== P0505D12.9-1 – Uricase, Oryza sativa ==

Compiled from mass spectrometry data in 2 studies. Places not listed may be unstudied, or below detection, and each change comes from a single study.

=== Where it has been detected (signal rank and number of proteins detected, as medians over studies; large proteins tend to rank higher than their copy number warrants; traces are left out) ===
• seed — no. 600 of 6000 (1 study)
• leaf — no. 1600 of 7700 (2 studies, 750 to 2400)

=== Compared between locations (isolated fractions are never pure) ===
• seed vs leaf — Oryza sativa — 1.6× higher (n=3)